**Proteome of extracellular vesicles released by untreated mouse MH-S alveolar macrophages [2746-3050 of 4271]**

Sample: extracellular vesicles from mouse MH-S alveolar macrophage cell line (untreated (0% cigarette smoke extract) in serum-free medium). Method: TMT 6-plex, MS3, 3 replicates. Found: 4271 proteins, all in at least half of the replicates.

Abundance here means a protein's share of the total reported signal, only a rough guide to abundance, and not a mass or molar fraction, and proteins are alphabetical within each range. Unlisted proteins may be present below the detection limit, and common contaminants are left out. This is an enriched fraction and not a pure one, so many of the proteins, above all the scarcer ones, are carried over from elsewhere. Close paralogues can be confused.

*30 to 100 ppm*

| gene | protein |
| --- | --- |
| 2310011J03Rik | UPF0449 protein C19orf25 homolog |
| 6430548M08Rik | RIKEN cDNA 6430548M08 gene |
| Aaas | Uncharacterized protein |
| Aamp | Angio-associated migratory protein |
| Abcd3 | Uncharacterized protein |
| Abi3 | ABI gene family member 3 |
| Abracl | Costars family protein ABRACL |
| Acadvl | Very long-chain specific acyl-CoA dehydrogenase, mitochondrial |
| Acsl3 | Fatty acid CoA ligase Acsl3 |
| Add1 | Adducin 1 (Alpha) |
| Agap1 | Arf-GAP with GTPase, ANK repeat and PH domain-containing protein 1 |
| Aifm2 | Ferroptosis suppressor protein 1 |
| Aldh3a2 | Aldehyde dehydrogenase |
| Anapc5 | Uncharacterized protein |
| Ankrd26 | Ankyrin repeat domain-containing protein 26 |
| Ap2s1 | AP-2 complex subunit sigma |
| Appl2 | Uncharacterized protein |
| Arap1 | Arf-GAP with Rho-GAP domain, ANK repeat and PH domain-containing protein 1 |
| Arfip2 | Arfaptin-2 |
| Arfrp1 | ADP-ribosylation factor-related protein 1 |
| Arid2 | AT-rich interactive domain-containing protein 2 |
| Armt1 | Damage-control phosphatase ARMT1 |
| Arpc1a | Actin-related protein 2/3 complex subunit 1A |
| Atg12 | Ubiquitin-like protein ATG12 |
| Atg5 | Autophagy protein 5 |
| Atl2 | Atlastin-2 |
| Atp2b4 | Plasma membrane calcium-transporting ATPase 4 |
| Bud31 | Protein BUD31 homolog |
| Camk2g | Calcium/calmodulin-dependent protein kinase type II subunit gamma |
| Cask | Cask protein |
| Cbr3 | Carbonyl reductase [NADPH] 3 |
| Ccdc12 | Coiled-coil domain-containing protein 12 |
| Ccdc43 | Coiled-coil domain-containing protein 43 |
| Ccdc88a | Girdin |
| Ccl9 | C-C motif chemokine |
| Ccny | Cyclin-Y |
| Ccs | Copper chaperone for superoxide dismutase |
| Cd274 | CD274 antigen |
| Cd80 | Cd80 protein |
| Cd81 | Tetraspanin |
| Cdc123 | Translation initiation factor eIF2 assembly protein |
| Cebpb | CCAAT/enhancer-binding protein beta |
| Celf2 | CUGBP Elav-like family member 2 |
| Cerk | Ceramide kinase |
| Cfap20 | Cilia- and flagella-associated protein 20 |
| Chchd3 | MICOS complex subunit |
| Ciao3 | Cytosolic iron-sulfur assembly component 3 |
| Cmc2 | COX assembly mitochondrial protein 2 homolog |
| Cnnm3 | Metal transporter CNNM3 |
| Cnot2 | Uncharacterized protein |
| Cnp | 2',3'-cyclic-nucleotide 3'-phosphodiesterase |
| Commd8 | COMM domain containing 8 |
| Cox5b | Cytochrome c oxidase subunit 5B, mitochondrial |
| Cpsf2 | Cleavage and polyadenylation specificity factor subunit 2 |
| Creg1 | Protein CREG1 |
| Ctbs | Chitobiase, di-N-acetyl-, isoform CRA_a |
| Ctu1 | Cytoplasmic tRNA 2-thiolation protein 1 |
| Cuta | Protein CutA |
| Cyb5 | Cytochrome b-5, isoform CRA_a |
| Cybb | Uncharacterized protein |
| Czib | CXXC motif containing zinc binding protein |
| Dap | Death-associated protein 1 |
| Dcaf8 | DDB1- and CUL4-associated factor 8 |
| Ddx56 | Probable ATP-dependent RNA helicase DDX56 |
| Dennd4b | Dennd4b protein |
| Dhrs4 | Uncharacterized protein |
| Dhrs7 | Dehydrogenase/reductase SDR family member 7 |
| Dlat | Dihydrolipoyllysine-residue acetyltransferase component of pyruvate dehydrogenase complex, mitochondrial |
| Dnajb12 | DnaJ homolog subfamily B member 12 |
| Dnajb6 | DnaJ homolog subfamily B member 6 |
| Dock9 | Dedicator of cytokinesis protein 9 |
| Dok2 | Uncharacterized protein |
| Eci1 | Enoyl-CoA delta isomerase 1, mitochondrial |
| Eci2 | Enoyl-CoA delta isomerase 2 |
| Efr3b | Protein EFR3 homolog B |
| Elapor2 | Endosome/lysosome-associated apoptosis and autophagy regulator family member 2 |
| Emc7 | Endoplasmic reticulum membrane protein complex subunit 7 |
| Exoc6 | Exocyst complex component |
| Exoc8 | Exocyst complex component 8 |
| Exosc9 | Exosome complex component RRP45 |
| Fam178a | SMC5-SMC6 complex localization factor protein 2 |
| Fam76b | Protein FAM76B |
| Fanci | Fanconi anemia group I protein homolog |
| Fhip2a | FHF complex subunit HOOK interacting protein 2A |
| Fn3krp | Ketosamine-3-kinase |
| Fnbp1l | Formin-binding protein 1-like |
| Fnbp4 | Formin-binding protein 4 |
| Frmd8 | FERM domain-containing protein 8 |
| Gabarap | Gamma-aminobutyric acid receptor associated protein, isoform CRA_c |
| Gabarapl2 | Gamma-aminobutyric acid receptor-associated protein-like 2 |
| Gatd1 | Glutamine amidotransferase-like class 1 domain-containing protein 1 |
| Gbe1 | 1,4-alpha-glucan-branching enzyme |
| Gbp3 | Guanylate-binding protein 3 |
| Gcat | 2-amino-3-ketobutyrate coenzyme A ligase, mitochondrial |
| Glipr1 | Glioma pathogenesis-related protein 1 |
| Gna11 | Guanine nucleotide binding protein, alpha 11 |
| Gngt2 | Guanine nucleotide-binding protein subunit gamma |
| Golga2 | Golgin subfamily A member 2 |
| Golm1 | Golgi membrane protein 1 |
| Gpatch8 | G patch domain-containing protein 8 |
| Gpn3 | GPN-loop GTPase 3 |
| Gstm5 | Glutathione S-transferase Mu 5 |
| Gtf2e1 | General transcription factor IIE subunit 1 |
| Hadh | Hydroxyacyl-coenzyme A dehydrogenase, mitochondrial |
| Haus8 | HAUS augmin-like complex subunit 8 |
| Heatr5b | HEAT repeat-containing protein 5B |
| Heatr6 | HEAT repeat-containing protein 6 |
| Hgh1 | Protein HGH1 homolog |
| Hist1h3h | Histone H3 |
| Hk1 | Uncharacterized protein |
| Hmgcl | Hydroxymethylglutaryl-CoA lyase, mitochondrial |
| Hnrnpul1 | Heterogeneous nuclear ribonucleoprotein U-like protein 1 |
| Hspa13 | Heat shock 70 kDa protein 13 |
| Iars2 | Isoleucine--tRNA ligase, mitochondrial |
| Idi1 | Isopentenyl-diphosphate Delta-isomerase 1 |
| Immt | MICOS complex subunit Mic60 |
| Ints7 | Integrator complex subunit 7 |
| Isy1 | Pre-mRNA-splicing factor ISY1 homolog |
| Itsn2 | Intersectin-2 |
| Jun | Jun protein |
| Jup | Junction plakoglobin |
| Kiaa2013 | Uncharacterized protein KIAA2013 |
| Kif20b | Kinesin-like protein KIF20B |
| Kif2a | Kinesin-like protein KIF2A |
| Kifbp | KIF-binding protein |
| Kifc5b | Kinesin-like protein |
| Kpna4 | Uncharacterized protein |
| Kyat3 | Kynurenine--oxoglutarate transaminase 3 |
| Lamtor5 | Ragulator complex protein LAMTOR5 |
| Larp4b | La-related protein 4B |
| Lbr | Delta(14)-sterol reductase LBR |
| Limd1 | LIM domain-containing protein 1 |
| Lmbrd1 | Lysosomal cobalamin transport escort protein LMBD1 |
| Lmf2 | Lipase maturation factor 2 |
| Lrrc57 | Uncharacterized protein |
| Lsm7 | U6 snRNA-associated Sm-like protein LSm7 |
| Lsm8 | U6 snRNA-associated Sm-like protein LSm8 |
| Mad2l1 | MAD2 mitotic arrest deficient-like 1 (Yeast) |
| Man1a1 | Mannosyl-oligosaccharide 1,2-alpha-mannosidase IA |
| Mark3 | MAP/microtubule affinity-regulating kinase 3 |
| Mbd3 | Methyl-CpG-binding domain protein 3 |
| Me1 | Malic enzyme |
| Memo1 | Protein MEMO1 |
| Mettl13 | eEF1A lysine and N-terminal methyltransferase |
| mg684 | Ribosome assembly factor mrt4 |
| Mien1 | Migration and invasion enhancer 1 |
| Mis12 | Protein MIS12 homolog |
| Mlst8 | Target of rapamycin complex subunit LST8 |
| Mob3c | MOB1, Mps One Binder kinase activator-like 2C (Yeast) |
| Mogs | Mannosyl-oligosaccharide glucosidase |
| Morf4l2 | Uncharacterized protein |
| Mpeg1 | Macrophage-expressed gene 1 protein |
| Mrpl12 | Large ribosomal subunit protein bL12m |
| Mthfs | 5-formyltetrahydrofolate cyclo-ligase |
| Mtmr10 | Myotubularin-related protein 10 |
| Myadm | Myadm protein |
| Nagpa | Uncharacterized protein |
| Nedd1 | Protein NEDD1 |
| Nelfa | Uncharacterized protein |
| Nip7 | 60S ribosome subunit biogenesis protein NIP7 homolog |
| Nmnat1 | Nicotinamide-nucleotide adenylyltransferase |
| Nras | GTPase NRas |
| Nucb2 | Nucleobindin-2 |
| Nudcd3 | NudC domain containing 3, isoform CRA_a |
| Nudt2 | Bis(5'-nucleosyl)-tetraphosphatase [asymmetrical] |
| Nutf2 | Uncharacterized protein |
| Oas1g | 2'-5' oligoadenylate synthetase 1G |
| Pacc1 | Proton-activated chloride channel |
| Paip2 | Polyadenylate-binding protein-interacting protein 2 |
| Pard6b | Partitioning defective 6 homolog beta |
| Parp10 | Protein mono-ADP-ribosyltransferase PARP10 |
| Patl1 | Protein PAT1 homolog 1 |
| Pcid2 | Pcid2 protein |
| Pdcd10 | Programmed cell death protein 10 |
| Pdcl | Uncharacterized protein |
| Pdlim4 | PDZ and LIM domain protein 4 |
| Pgam5 | Pgam5 protein |
| Phax | Phosphorylated adapter RNA export protein |
| Pigs | Uncharacterized protein |
| Pik3c3 | Phosphatidylinositol 3-kinase catalytic subunit type 3 |
| Pira11 | Paired-Ig-like receptor A11 |
| Pkn1 | Serine/threonine-protein kinase N1 |
| Plcg1 | 1-phosphatidylinositol 4,5-bisphosphate phosphodiesterase gamma |
| Plin2 | Perilipin |
| Plscr1 | Phospholipid scramblase |
| Polr1a | DNA-directed RNA polymerase subunit |
| Polr2f | Uncharacterized protein |
| Polr2g | DNA-directed RNA polymerase II subunit RPB7 |
| Polr2h | DNA-directed RNA polymerases I, II, and III subunit RPABC3 |
| Pom121 | Nuclear pore membrane protein 121 |
| Ppm1h | Protein phosphatase 1H |
| Ppp2r1b | Protein phosphatase 2 (Formerly 2A), regulatory subunit A (PR 65), beta isoform, isoform CRA_b |
| Pqbp1 | Polyglutamine-binding protein 1 |
| Prcc | Papillary Renal Cell carcinoma (Translocation-associated) |
| Prkacb | cAMP-dependent protein kinase catalytic subunit beta |
| Prune1 | Exopolyphosphatase PRUNE1 |
| Pter | N-acetyltaurine hydrolase |
| Ptges3l | Predicted gene, 27029 |
| Ptgs1 | Prostaglandin G/H synthase 1 |
| Ptk2 | Focal adhesion kinase 1 |
| Ptma | Uncharacterized protein |
| Pycr2 | Pyrroline-5-carboxylate reductase |
| Q61782 | Type I epidermal keratin mRNA, 3'end |
| Rab32 | Uncharacterized protein |
| Rab4a | RAB4A, member RAS oncogene family |
| Rala | Ras-related protein Ral-A |
| Rbks | Ribokinase |
| Reps1 | RalBP1-associated Eps domain-containing protein 1 |
| Rexo2 | Oligoribonuclease, mitochondrial |
| Rfk | Riboflavin kinase |
| Rgs19 | Regulator of G-protein-signaling 19 |
| Rida | 2-iminobutanoate/2-iminopropanoate deaminase |
| Rif1 | Telomere-associated protein RIF1 |
| Riox2 | Ribosomal oxygenase 2 |
| Rnf149 | E3 ubiquitin-protein ligase RNF149 |
| Rnf2 | E3 ubiquitin-protein ligase RING2 |
| Rnf20 | E3 ubiquitin-protein ligase BRE1A |
| Rock1 | Rho-associated protein kinase 1 |
| Rpap1 | RNA polymerase II-associated protein 1 |
| Rpf2 | MCG1407, isoform CRA_a |
| Rpia | Ribose-5-phosphate isomerase |
| Rpl39 | Large ribosomal subunit protein eL39 |
| Rpp40 | Ribonuclease P protein subunit p40 |
| Rprd2 | Regulation of nuclear pre-mRNA domain-containing protein 2 |
| Rps6ka1 | Ribosomal protein S6 kinase |
| Samsn1 | SAM domain-containing protein SAMSN-1 |
| Sap18 | Histone deacetylase complex subunit SAP18 |
| Scamp2 | Secretory carrier-associated membrane protein |
| Sec24a | Protein transport protein Sec24A |
| Sec63 | Translocation protein SEC63 homolog |
| Septin6 | Septin-6 |
| Sh3glb1 | Endophilin-B1 |
| Sh3pxd2a | SH3 and PX domain-containing protein 2A |
| Shoc2 | Shoc2 protein |
| Ska2 | SKA complex subunit 2 |
| Slc26a2 | Sulfate transporter |
| Slc31a1 | Uncharacterized protein |
| Slc43a3 | Equilibrative nucleobase transporter 1 |
| Slc44a2 | Choline transporter-like protein 2 |
| Slc4a8 | Electroneutral sodium bicarbonate exchanger 1 |
| Slc6a8 | Transporter |
| Smap2 | Stromal membrane-associated protein 2 |
| Smg1 | Serine/threonine-protein kinase SMG1 |
| Snrnp27 | U4/U6.U5 small nuclear ribonucleoprotein 27 kDa protein |
| Snupn | Snurportin-1 |
| Son | Protein SON |
| Sppl2a | Signal peptide peptidase-like 2A |
| Srsf5 | Serine/arginine-rich splicing factor 5 |
| Ssr4 | Uncharacterized protein |
| Stat5a | Signal transducer and activator of transcription |
| Stat6 | Signal transducer and transcription activator 6 |
| Strada | STE20-related kinase adapter protein alpha |
| Stt3b | Dolichyl-diphosphooligosaccharide--protein glycosyltransferase subunit STT3B |
| Stx8 | Syntaxin-8 |
| Sucla2 | Succinate--CoA ligase [ADP-forming] subunit beta, mitochondrial |
| Supt4h1a | Transcription elongation factor SPT4-A |
| Tada3 | Transcriptional adapter 3 |
| Taf10 | Transcription initiation factor TFIID subunit 10 |
| Taf9 | Transcription initiation factor TFIID subunit 9 |
| Tbc1d10a | TBC1 domain family member 10A |
| Thoc3 | THO complex subunit 3 |
| Thoc6 | THO complex subunit 6 homolog |
| Thumpd3 | tRNA (guanine(6)-N(2))-methyltransferase THUMP3 |
| Timm50 | Mitochondrial import inner membrane translocase subunit TIM50 |
| Tm9sf2 | Transmembrane 9 superfamily member |
| Tmed4 | Transmembrane emp24 domain-containing protein 4 |
| Tmed7 | Transmembrane p24-trafficking protein 7 |
| Tmem43 | Transmembrane protein 43 |
| Tp53bp1 | TP53-binding protein 1 |
| Trappc12 | Trafficking protein particle complex subunit 12 |
| Trappc3 | Trafficking protein particle complex subunit |
| Trappc5 | Trafficking protein particle complex subunit 5 |
| Trem2 | Triggering receptor expressed on myeloid cells 2 |
| Triap1 | TP53-regulated inhibitor of apoptosis 1 |
| Trio | Triple functional domain protein |
| Trmt10a | tRNA methyltransferase 10 homolog A |
| Trmt112 | Multifunctional methyltransferase subunit TRM112-like protein |
| Ttc39b | Tetratricopeptide repeat protein 39B |
| Txnrd3 | Thioredoxin reductase 3 |
| Tyw1 | S-adenosyl-L-methionine-dependent tRNA 4-demethylwyosine synthase TYW1 |
| Ube2z | Ubiquitin-conjugating enzyme E2 Z |
| Ube3c | Ubiquitin-protein ligase E3C |
| Ube4a | Ubiquitin conjugation factor E4 A |
| Ubxn6 | UBX domain-containing protein 6 |
| Unc119 | Unc-119 homolog (C. elegans), isoform CRA_a |
| Upf2 | Regulator of nonsense transcripts 2 |
| Use1 | Vesicle transport protein USE1 |
| Utp14a | Uncharacterized protein |
| Utp15 | Uncharacterized protein |
| Vcpkmt | Protein N-lysine methyltransferase METTL21D |
| Vps37b | Vacuolar protein sorting-associated protein 37B |
| Vps51 | Vacuolar protein sorting-associated protein 51 homolog |
| Wasl | Actin nucleation-promoting factor WASL |
| Wdr20a | MCG14935, isoform CRA_a |
| Wdr4 | tRNA (guanine-N(7)-)-methyltransferase non-catalytic subunit WDR4 |
| Wdr75 | Uncharacterized protein |
| Wrnip1 | ATPase WRNIP1 |
| Xpr1 | Solute carrier family 53 member 1 |
| Ythdc1 | YTH domain-containing protein 1 |
| Zfp384 | Zfp384 protein |
| Zmpste24 | CAAX prenyl protease 1 homolog |
| Zmynd8 | Zinc finger, MYND-type-containing 8 |
| Znf598 | E3 ubiquitin-protein ligase ZNF598 |
| Znrf2 | E3 ubiquitin-protein ligase ZNRF2 |
| Zwilch | Protein zwilch homolog |